Larval cuticle protein 3 (Lcp3) in Drosophila melanogaster

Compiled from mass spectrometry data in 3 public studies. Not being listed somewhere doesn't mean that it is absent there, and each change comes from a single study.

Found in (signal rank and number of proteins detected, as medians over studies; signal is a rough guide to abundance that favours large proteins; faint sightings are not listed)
- prepupa	no. 71 of 6900 (1 study)
- larva	no. 310 of 5100 (2 studies, 4 to 620)

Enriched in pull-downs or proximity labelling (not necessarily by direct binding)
- anti-HA pull-downs from body-wall carcass of third-instar Drosophila melanogaster larvae expressing the transgene in muscle (Mef2-GAL4) | HA-LUBEL 1-872 pull-down vs LacZ control | 5.4x (n=2)